**DLD – D-lactate dehydrogenase [cytochrome], mitochondrial, Arabidopsis thaliana [Q94AX4]**

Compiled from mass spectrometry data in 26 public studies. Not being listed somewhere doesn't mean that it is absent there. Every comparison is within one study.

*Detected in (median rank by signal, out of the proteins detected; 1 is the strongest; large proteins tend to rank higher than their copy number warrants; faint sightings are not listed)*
- seed  no. 2000 of 7800 (1 study)
- leaf epidermis (Arabidopsis thaliana with Fusarium graminearum)  no. 1500 of 3600 (1 study)
- leaf epidermis  no. 1700 of 3700 (1 study)
- leaf  no. 1800 of 3000 (6 studies, 1500 to 2100)
- seedling  no. 2600 of 4800 (10 studies, middle half 2300 to 3200)
- root  no. 3300 of 7600 (3 studies, 3100 to 5200)
- shoot  no. 2700 of 4400 (3 studies, 2100 to 3000)
- whole plant  no. 4300 of 6500 (3 studies, 2400 to 5400)

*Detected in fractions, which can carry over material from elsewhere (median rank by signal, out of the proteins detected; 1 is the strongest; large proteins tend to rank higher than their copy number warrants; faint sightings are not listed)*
- seed, monosomes  no. 1700 of 5900 (1 study)

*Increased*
- Cvi-0 vs Col-0, imbibed seeds, monosomal fraction, in seeds of Arabidopsis thaliana accession Cvi-0 vs seeds of Arabidopsis thaliana accession Col-0: 2x (n=3)
- Cvi-0 vs Col-0, imbibed seeds, polysomal fraction, in seeds of Arabidopsis thaliana accession Cvi-0 vs seeds of Arabidopsis thaliana accession Col-0: 2x (n=3)
- carbon starvation vs control with carbon, in Arabidopsis thaliana Col-0 plants: 1.7x (n=4)
- carbon starvation vs control with carbon, in atg5 knockout, in Arabidopsis thaliana plants: 1.9x (n=4)
- nitrogen starvation vs control with nitrogen, in atg5 knockout, in Arabidopsis thaliana plants: 1.8x (n=4)
- carbon starvation vs control with carbon, in atg7 knockout, in Arabidopsis thaliana plants: 1.5x (n=4); this study has 3 more such comparisons

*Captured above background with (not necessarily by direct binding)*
- MTF BirA mitochondrial pull-down vs wild-type control pull-down, in streptavidin pull-downs of mitochondria from Arabidopsis thaliana root cell cultures: 3.6x (n=3)
- mRACE pull-down of MTF-labelled mitochondria vs wild-type negative control, root cultures, in mRACE affinity purifications from Arabidopsis thaliana root cultures: 5.1x (n=3)
- mRACE pull-down of MTF-labelled mitochondria vs wild-type negative control, seedlings, in mRACE affinity purifications from seedlings of Arabidopsis thaliana: 6.9x (n=4)